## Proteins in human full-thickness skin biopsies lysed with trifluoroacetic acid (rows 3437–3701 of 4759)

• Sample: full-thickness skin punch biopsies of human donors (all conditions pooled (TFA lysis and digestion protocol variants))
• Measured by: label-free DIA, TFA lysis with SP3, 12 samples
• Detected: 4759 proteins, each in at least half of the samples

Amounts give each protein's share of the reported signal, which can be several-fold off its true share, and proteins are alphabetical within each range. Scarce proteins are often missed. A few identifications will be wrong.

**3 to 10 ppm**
• AASDHPPT
• AATF
• ABHD11
• ABHD6
• ACOX2
• ACSBG1
• ACSL3
• ACSS1
• ADGRE5
• ALOXE3
• AP1G2
• AQR
• ARHGAP10
• ARHGEF6
• ARMCX1
• ATAD1
• ATE1
• ATL1
• ATXN10
• AWAT2
• BAG5
• BMP2K
• BPNT2
• BRI3BP
• CAB39L
• CALB2
• CCDC124
• CCDC80
• CD46
• CD58
• CDK5
• CERS3
• CERT1
• CES2
• CETN2
• CFP
• CHCHD6
• CHERP
• CHI3L1
• CHORDC1
• CIAO2A
• CIAO3
• CIAPIN1
• CLEC2B
• CNOT7
• COG6
• COL11A1
• COMMD3
• COMMD7
• CPA4
• CPSF3
• CREB1
• CRYM
• CSNK1D
• CUL4B
• DAB2
• DGAT2L6
• DHTKD1
• DHX30
• DHX38
• DIAPH2
• DLGAP4
• DNAAF10
• DYNLRB1
• EARS2
• EFNB1
• ELMO3
• EMC7
• EPDR1
• EPM2AIP1
• ERH
• ERI3
• FBXL8
• FBXO22
• FHIP2A
• FKBP7
• FMNL1
• FNBP1
• FOXK1
• FUNDC2
• GATD1
• GET4
• GMPR
• GRHL2
• GRPEL1
• GTF2B
• GTF2F1
• GTF3C2
• HAL
• HBS1L
• HDDC2
• HMBS
• HOOK3
• HSPA14
• HTATSF1
• IBA57
• IGSF8
• IKBKB
• IKBKG
• ITGA7
• ITPRIP
• KATNA1
• KDELR1
• KDM3B
• KLK11
• KRI1
• KRT35
• KRTDAP
• L1CAM
• LACTB2
• LGALS9
• LRRC17
• LSM12
• LSM14A
• LSM4
• LY75
• MACROD2
• MAMDC2
• MAP7
• MAPKAPK2
• MAPT
• MASP1
• MAVS
• MCM2
• MIA3
• MPC1
• MPP7
• MPRIP
• MRPL1
• MRPL23
• MRPL24
• MRPL38
• MRPS21
• MRPS27
• MRPS31
• MSI2
• MT-ND1
• MTA3
• MTARC2
• MTMR1
• MTRES1
• MX2
• MYD88
• MYO1F
• NAT10
• NBEAL2
• NCBP2
• NCF2
• NDUFA4L2
• NELFA
• NFIB
• NFKB2
• NHP2
• NIFK
• NMES1
• NMT2
• NOC3L
• NOTCH2
• NPC1
• NQO1
• NR3C1
• NRBP1
• NUDCD1
• NUDT9
• NUMB
• NUP50
• NXF1
• OTULIN
• PAAF1
• PAK1
• PARP9
• PBRM1
• PDLIM4
• PDS5A
• PEX11B
• PKP4
• PLA2G4B
• PLD1
• PLP1
• PLRG1
• POLDIP3
• POLR2A
• POLR2E
• PON3
• POU2F3
• PPFIA1
• PPIC
• PPIG
• PPOX
• PPP1R12C
• PPP1R21
• PPP4R3A
• PRKACB
• PRP4K
• PRPF38A
• PTPN3
• PTX3
• PUS7
• PXDN
• PXN
• PYM1
• PZP
• QKI
• RAB22A
• RAB23
• RAB32
• RABGEF1
• RAI14
• RANBP6
• RBM15
• REEP4
• RHD/RHCE
• RHOT2
• RING1
• RWDD1
• SBF1
• SCFD2
• SCIN
• SERPINA10
• SFRP2
• SGCE
• SLC27A4
• SMARCD2
• SMPD4
• SMYD5
• SSR3
• STAMBP
• STAP2
• STK39
• STX18
• SYNE1
• TANC1
• TGM5
• THEM6
• TMED3
• TMEM126A
• TMEM167A
• TMEM192
• TMOD2
• TNPO3
• TRAM1
• TRAPPC2L
• TREX1
• TRIM16
• TRIM21
• TRIOBP
• TTC38
• TXNDC9
• UAP1L1
• UBA7
• UBE2E3
• UBE2V2
• UBL5
• UBXN7
• UFSP2
• USE1
• USP8
• VAPB
• VPS53
• WDR3
• XAB2
• XPC
• XRCC1
• YIPF3
• YY1